# TG 14:0_14:1_18:1

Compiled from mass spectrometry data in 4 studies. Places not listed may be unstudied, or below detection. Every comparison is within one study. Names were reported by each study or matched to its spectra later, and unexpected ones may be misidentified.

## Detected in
- HEK293 cells (Homo sapiens) — 1 study
- blood plasma (Homo sapiens) — 1 study
- blood serum (Mus musculus) — 1 study
- lung (Mus musculus) — 1 study
- lung (Mus musculus with Mycobacterium tuberculosis) — 1 study